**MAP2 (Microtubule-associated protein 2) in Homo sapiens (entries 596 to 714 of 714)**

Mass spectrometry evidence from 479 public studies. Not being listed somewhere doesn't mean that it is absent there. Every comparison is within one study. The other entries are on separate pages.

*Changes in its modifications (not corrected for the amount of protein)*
S311 phosphorylation (P11137): 100 nM trametinib (2 h) vs DMSO [human WM239a melanoma cells stably transfected with empty vector]: 7.7x lower (n=4)
S311 and/or S315 phosphorylation (P11137): IGF-1 (10 nM, 15 min) vs unstimulated [human SH-SY5Y neuroblastoma cells, serum-starved for 4 h]: 2.4x higher (n=6)
S311 and/or S315 phosphorylation (P11137): 1Ins analog (10 nM, 15 min) vs unstimulated [human SH-SY5Y neuroblastoma cells, serum-starved for 4 h]: 3.6x higher (n=6)
S315 phosphorylation (P11137): trametinib (1 µM, 2 h) vs DMSO [human WM239a melanoma cells stably expressing BRAF V600E]: 7.7x lower (n=4)
S610 phosphorylation (P11137): 10% serum (10 min) vs untreated [human cardiac myocytes (HCM) in culture]: 2.4x higher (n=4)
S629 phosphorylation (P11137): MRTX1257 (24 h) vs DMSO [human NCI-H358 lung cancer cells]: 1.8x higher (n=4)
S654 phosphorylation (P11137): MRTX1257 (72 h) vs DMSO [human NCI-H358 lung cancer cells]: 1.9x higher (n=4)
S654 phosphorylation (P11137): DYRK1B-SFB overexpression (doxycycline, 36 h) vs DYRK1B control line [human RPE1 epithelial cells]: 1.5x higher (n=2)
S654 phosphorylation (P11137): MRTX1257 (72 h) vs DMSO [human SW837 colorectal cancer cells]: 1.3x higher (n=4)
S725 phosphorylation (P11137): trametinib (1 µM, 2 h) vs DMSO [human WM239a melanoma cells stably expressing BRAF V600E]: 2x lower (n=4)
S788 phosphorylation (P11137): 10% serum (10 min) vs untreated [human cardiac myocytes (HCM) in culture]: 4x higher (n=4)
S788 phosphorylation (P11137): 10% serum (10 min) vs untreated [human DLD-1 cells]: 6.1x higher (n=4)
S788 phosphorylation (P11137): MRTX1257 (24 h) vs DMSO [human NCI-H358 lung cancer cells]: 1.4x lower (n=4)
S788 phosphorylation (P11137): 10% serum (10 min) vs untreated [human ML-1 cells]: 3.2x higher (n=4)
S788 phosphorylation (P11137): trametinib (1 µM, 2 h) vs DMSO [human WM239a melanoma cells stably expressing BRAF V600E]: 5.6x lower (n=4)
S817 phosphorylation (P11137): 1Ins analog (10 nM, 15 min) vs unstimulated [human SH-SY5Y neuroblastoma cells, serum-starved for 4 h]: quantified only in 1Ins analog (n=6)
S821 phosphorylation (P11137): 30 min anti-IgM stimulation vs unstimulated, both with DMSO solvent [human BL-2 Burkitt lymphoma cells]: 1.9x higher (n=2)
S821 phosphorylation (P11137): 10% serum (10 min) vs untreated [human cardiac myocytes (HCM) in culture]: 2x higher (n=4)
S821 phosphorylation (P11137): VEGFA (5 min) vs untreated [human coronary artery endothelial cells in culture]: 3.7x higher (n=4)
S821 phosphorylation (P11137): VEGFA (15 min) vs untreated [human coronary artery endothelial cells in culture]: 4.7x higher (n=4)
S821 phosphorylation (P11137): 10% serum (10 min) vs untreated [human DLD-1 cells]: 4.1x higher (n=4)
S821 phosphorylation (P11137): 10% serum (10 min) vs untreated [human MIA PaCa-2 cells]: 17x higher (n=4)
S821 phosphorylation (P11137): 10% serum (10 min) vs untreated [human ML-1 cells]: 3.1x higher (n=4)
S821 phosphorylation (P11137): DYRK1A(WT)-SFB overexpression vs parental [human RPE-1 retinal pigment epithelial cells]: 2.1x lower (n=4)
S821 phosphorylation (P11137): kinase-dead DYRK1A(K188R)-SFB vs wild-type DYRK1A-SFB overexpression [human RPE-1 retinal pigment epithelial cells]: 1.5x higher (n=4)
S821 phosphorylation (P11137): insulin (10 nM, 15 min) vs unstimulated [human SH-SY5Y neuroblastoma cells, serum-starved for 4 h]: 8.6x higher (n=5)
S821 phosphorylation (P11137): IGF-1 (10 nM, 15 min) vs unstimulated [human SH-SY5Y neuroblastoma cells, serum-starved for 4 h]: 8.2x higher (n=6)
S821 phosphorylation (P11137): 1Ins analog (10 nM, 15 min) vs unstimulated [human SH-SY5Y neuroblastoma cells, serum-starved for 4 h]: 8.8x higher (n=6)
S821 phosphorylation (P11137): 4 days vs 0 min of differentiation [human pluripotent stem cells differentiating into cerebral organoids]: 2.5x higher (n=4)
S821 phosphorylation (P11137): 8 days vs 0 min of differentiation [human pluripotent stem cells differentiating into cerebral organoids]: 8.7x higher (n=4)
S821 phosphorylation (P11137): trametinib (1 µM, 2 h) vs DMSO [human WM239a melanoma cells stably expressing BRAF V600E]: 3.3x lower (n=4)
S823 phosphorylation (P11137): MRTX1257 (72 h) vs DMSO [human NCI-H358 lung cancer cells]: 1.9x higher (n=4)
S823 phosphorylation (P11137): 4 days vs 0 min of differentiation [human pluripotent stem cells differentiating into cerebral organoids]: 4.1x higher (n=4)
S823 phosphorylation (P11137): 8 days vs 0 min of differentiation [human pluripotent stem cells differentiating into cerebral organoids]: 15x higher (n=4)
S833 phosphorylation (P11137): 30 min anti-IgM stimulation vs unstimulated, both with DMSO solvent [human BL-2 Burkitt lymphoma cells]: 1.6x higher (n=2)
S833 phosphorylation (P11137): 10% serum (10 min) vs untreated [human cardiac myocytes (HCM) in culture]: 1.5x higher (n=4)
S833 phosphorylation (P11137): VEGFA (5 min) vs untreated [human coronary artery endothelial cells in culture]: 2.3x higher (n=4)
S833 phosphorylation (P11137): VEGFA (15 min) vs untreated [human coronary artery endothelial cells in culture]: 4.4x higher (n=4)
S833 phosphorylation (P11137): 10% serum (10 min) vs untreated [human DLD-1 cells]: 6.1x higher (n=4)
S833 phosphorylation (P11137): 10% serum (10 min) vs untreated [human HaCaT cells]: 80x higher (n=4)
S833 phosphorylation (P11137): 10% serum (10 min) vs untreated [human MIA PaCa-2 cells]: 2.5x higher (n=4)
S833 phosphorylation (P11137): cisplatin for 24 h vs untreated, V5-CT45 cells [human OVCAR5 ovarian cancer cells]: 2.1x lower (n=4)
S833 phosphorylation (P11137): DYRK1A(WT)-SFB overexpression vs parental [human RPE-1 retinal pigment epithelial cells]: 1.5x lower (n=4)
S833 phosphorylation (P11137): 1 day vs 0 min of differentiation [human pluripotent stem cells differentiating into cerebral organoids]: 1.6x higher (n=4)
S833 phosphorylation (P11137): 4 days vs 0 min of differentiation [human pluripotent stem cells differentiating into cerebral organoids]: 4.3x higher (n=4)
S833 phosphorylation (P11137): 8 days vs 0 min of differentiation [human pluripotent stem cells differentiating into cerebral organoids]: 8.5x higher (n=4)
S836 and/or T838 phosphorylation (P11137): 10% serum (10 min) vs untreated [human DLD-1 cells]: 2.9x higher (n=4)
S886 phosphorylation (P11137): MRTX1257 (24 h) vs DMSO [human NCI-H358 lung cancer cells]: 1.6x lower (n=4)
S886 phosphorylation (P11137): MRTX1257 (72 h) vs DMSO [human NCI-H358 lung cancer cells]: 1.8x higher (n=4)
T1154 phosphorylation (P11137): 4 days vs 0 min of differentiation [human pluripotent stem cells differentiating into cerebral organoids]: 2.4x higher (n=4)
T1154 phosphorylation (P11137): 8 days vs 0 min of differentiation [human pluripotent stem cells differentiating into cerebral organoids]: 4.9x higher (n=4)
T1254 phosphorylation (P11137): 10% serum (10 min) vs untreated [human DLD-1 cells]: 7x lower (n=4)
T1254 phosphorylation (P11137): 10% serum (10 min) vs untreated [human ML-1 cells]: 1.5x lower (n=4)
T1590 phosphorylation (P11137): 10% serum (10 min) vs untreated [human ML-1 cells]: 180x higher (n=4)
T1592 phosphorylation (P11137): 10% serum (10 min) vs untreated [human ML-1 cells]: 1.7x lower (n=4)
T1605 phosphorylation (P11137): MRTX1257 (72 h) vs DMSO [human NCI-H358 lung cancer cells]: 1.9x higher (n=4)
T1605 phosphorylation (P11137): DYRK1A(WT)-SFB overexpression vs parental [human RPE-1 retinal pigment epithelial cells]: 1.3x lower (n=4)
T1605 phosphorylation (P11137): MRTX1257 (72 h) vs DMSO [human SW837 colorectal cancer cells]: 1.9x higher (n=4)
T1605 phosphorylation (P11137): 10 µM ALGERNON (72 h) vs untreated [human U251 glioblastoma cells]: 2.3x lower (n=4)
T1613 phosphorylation (P11137): 10% serum (10 min) vs untreated [human cardiac myocytes (HCM) in culture]: 1.8x lower (n=4)
T1613 phosphorylation (P11137): 10% serum (10 min) vs untreated [human ML-1 cells]: 1.9x higher (n=4)
T1613 phosphorylation (P11137): insulin (10 nM, 15 min) vs unstimulated [human SH-SY5Y neuroblastoma cells, serum-starved for 4 h]: 1.5x lower (n=5)
T1616 phosphorylation (P11137): 10% serum (10 min) vs untreated [human cardiac myocytes (HCM) in culture]: 13x lower (n=4)
T1616 phosphorylation (P11137): 10% serum (10 min) vs untreated [human DLD-1 cells]: 9.4x lower (n=4)
T1616 phosphorylation (P11137): MRTX1257 (72 h) vs DMSO [human NCI-H358 lung cancer cells]: 5.4x higher (n=4)
T1616 phosphorylation (P11137): 10% serum (10 min) vs untreated [human HaCaT cells]: 46x lower (n=4)
T1616 phosphorylation (P11137): 1 day vs 0 min of differentiation [human pluripotent stem cells differentiating into cerebral organoids]: 1.3x higher (n=4)
T1616 phosphorylation (P11137): 4 days vs 0 min of differentiation [human pluripotent stem cells differentiating into cerebral organoids]: 2x higher (n=4)
T1616 phosphorylation (P11137): 8 days vs 0 min of differentiation [human pluripotent stem cells differentiating into cerebral organoids]: 3.5x higher (n=4)
T1616 phosphorylation (P11137): 10 µM L41 (72 h) vs untreated [human U251 glioblastoma cells]: 1.6x higher (n=4)
T1616 and/or T1619 phosphorylation (P11137): cisplatin for 24 h vs untreated, V5 control cells [human OVCAR5 ovarian cancer cells]: quantified only in V5 cisplatin 24h (n=4)
T1616 and/or T1619 phosphorylation (P11137): cisplatin for 24 h vs untreated, V5-CT45 cells [human OVCAR5 ovarian cancer cells]: quantified only in CT45 cisplatin 24h (n=4)
T1619 phosphorylation (P11137): 10% serum (10 min) vs untreated [human cardiac myocytes (HCM) in culture]: 49x lower (n=4)
T1619 phosphorylation (P11137): 10% serum (10 min) vs untreated [human DLD-1 cells]: 19x lower (n=4)
T1619 phosphorylation (P11137): MRTX1257 (72 h) vs DMSO [human NCI-H358 lung cancer cells]: 3.2x higher (n=4)
T1619 phosphorylation (P11137): DYRK1A(WT)-SFB overexpression vs parental [human RPE-1 retinal pigment epithelial cells]: 2.5x lower (n=4)
T1619 phosphorylation (P11137): 1Ins analog (10 nM, 15 min) vs unstimulated [human SH-SY5Y neuroblastoma cells, serum-starved for 4 h]: 1.5x lower (n=6)
T1619 phosphorylation (P11137): 1 day vs 0 min of differentiation [human pluripotent stem cells differentiating into cerebral organoids]: 1.6x higher (n=4)
T1619 phosphorylation (P11137): 8 days vs 0 min of differentiation [human pluripotent stem cells differentiating into cerebral organoids]: 3.6x higher (n=4)
T1619 phosphorylation (P11137): 10 µM L41 (72 h) vs untreated [human U251 glioblastoma cells]: 1.6x higher (n=4)
T1628 phosphorylation (P11137): 30 min anti-IgM stimulation vs unstimulated, both with DMSO solvent [human BL-2 Burkitt lymphoma cells]: 1.6x lower (n=2)
T1628 phosphorylation (P11137): MRTX1257 (72 h) vs DMSO [human NCI-H358 lung cancer cells]: 3.2x higher (n=4)
T1628 phosphorylation (P11137): 1 day vs 0 min of differentiation [human pluripotent stem cells differentiating into cerebral organoids]: 1.4x higher (n=4)
T1628 phosphorylation (P11137): 4 days vs 0 min of differentiation [human pluripotent stem cells differentiating into cerebral organoids]: 2.4x higher (n=4)
T1628 phosphorylation (P11137): 8 days vs 0 min of differentiation [human pluripotent stem cells differentiating into cerebral organoids]: 3.9x higher (n=4)
T1628 and/or T1631 phosphorylation (P11137): okadaic acid vs untreated [human retinal pigment epithelial cells]: 2x higher (n=3)
T1631 phosphorylation (P11137): 30 min anti-IgM stimulation vs unstimulated, both with DMSO solvent [human BL-2 Burkitt lymphoma cells]: 1.4x lower (n=2)
T1631 phosphorylation (P11137): 10% serum (10 min) vs untreated [human HaCaT cells]: 21x lower (n=4)
T1631 phosphorylation (P11137): 8 days vs 0 min of differentiation [human pluripotent stem cells differentiating into cerebral organoids]: 3.3x higher (n=4)
T1649 phosphorylation (P11137): MRTX1257 (24 h) vs DMSO [human NCI-H358 lung cancer cells]: 1.4x higher (n=4)
T1649 phosphorylation (P11137): MRTX1257 (72 h) vs DMSO [human NCI-H358 lung cancer cells]: 3.3x higher (n=4)
T1649 phosphorylation (P11137): Salmonella infection for 2 h vs 30 min [human HCT116 cells]: 1.8x higher (n=3)
T1649 phosphorylation (P11137): long-term estrogen-deprived (LTED) vs parental, both serum-starved and unstimulated [human MCF7 breast cancer cells]: 8.4x higher (n=3)
T1649 phosphorylation (P11137): 1 day vs 0 min of differentiation [human pluripotent stem cells differentiating into cerebral organoids]: 1.4x higher (n=4)
T1649 phosphorylation (P11137): 4 days vs 0 min of differentiation [human pluripotent stem cells differentiating into cerebral organoids]: 2.6x higher (n=4)
T1649 phosphorylation (P11137): 8 days vs 0 min of differentiation [human pluripotent stem cells differentiating into cerebral organoids]: 4.9x higher (n=4)
T1649 and/or S1653 phosphorylation (P11137): 10 µM L41 (72 h) vs untreated [human U251 glioblastoma cells]: 1.6x higher (n=4)
T1656 phosphorylation (P11137): 10% serum (10 min) vs untreated [human cardiac myocytes (HCM) in culture]: 2.1x lower (n=4)
T1656 phosphorylation (P11137): 10% serum (10 min) vs untreated [human DLD-1 cells]: 1.9x lower (n=4)
T1656 phosphorylation (P11137): 10% serum (10 min) vs untreated [human HaCaT cells]: 5.4x lower (n=4)
T1656 phosphorylation (P11137): doxycycline-induced KRAS G12D vs vehicle [human iPSC-derived alveolar epithelial type 2 cells carrying doxycycline-inducible KRAS G12D]: 1.3x lower (n=4)
T1656 phosphorylation (P11137): vvDD-IL2 vaccinia virus infection vs mock [human PANC-1 pancreatic carcinoma cells]: 1.4x lower (n=4)
T1656 phosphorylation (P11137): SCF (8 min) vs untreated [human skin-derived mast cells cultured from skin]: 1.6x higher (n=3)
T1656 phosphorylation (P11137): SCF (30 min) vs untreated [human skin-derived mast cells cultured from skin]: 1.7x higher (n=3)
T1656 phosphorylation (P11137): SCF (8 min) vs untreated [human skin-derived mast cells cultured from foreskin tissue]: 1.6x higher (n=3)
T1656 phosphorylation (P11137): SCF (30 min) vs untreated [human skin-derived mast cells cultured from foreskin tissue]: 1.7x higher (n=3)
T1656 phosphorylation (P11137): 4 days vs 0 min of differentiation [human pluripotent stem cells differentiating into cerebral organoids]: 2.3x higher (n=4)
T1656 phosphorylation (P11137): 8 days vs 0 min of differentiation [human pluripotent stem cells differentiating into cerebral organoids]: 5.2x higher (n=4)
T258 phosphorylation (P11137): trametinib (1 µM, 2 h) vs DMSO [human WM239a melanoma cells stably expressing BRAF V600E]: 12x lower (n=4)
T290 phosphorylation (P11137): 10% serum (10 min) vs untreated [human BT-474 cells]: 3.3x higher (n=4)
T290 phosphorylation (P11137): 10% serum (10 min) vs untreated [human cardiac myocytes (HCM) in culture]: 1.9x higher (n=4)
T290 phosphorylation (P11137): 10% serum (10 min) vs untreated [human DLD-1 cells]: 2x higher (n=4)
T290 phosphorylation (P11137): 10% serum (10 min) vs untreated [human HaCaT cells]: 26x higher (n=4)
T290 phosphorylation (P11137): 10% serum (10 min) vs untreated [human ML-1 cells]: 1.9x higher (n=4)
T290 phosphorylation (P11137): trametinib (1 µM, 2 h) vs DMSO [human WM239a melanoma cells stably expressing BRAF V600E]: 11x lower (n=4)
T290 phosphorylation (P11137): 100 nM trametinib (2 h) vs DMSO [human WM239a melanoma cells stably transfected with empty vector]: 8.9x lower (n=4)
T427 phosphorylation (P11137): MRTX1257 (72 h) vs DMSO [human NCI-H358 lung cancer cells]: 2.1x higher (n=4)
T427 phosphorylation (P11137): 4 days vs 0 min of differentiation [human pluripotent stem cells differentiating into cerebral organoids]: 2x higher (n=4)
T427 phosphorylation (P11137): 8 days vs 0 min of differentiation [human pluripotent stem cells differentiating into cerebral organoids]: 3.9x higher (n=4)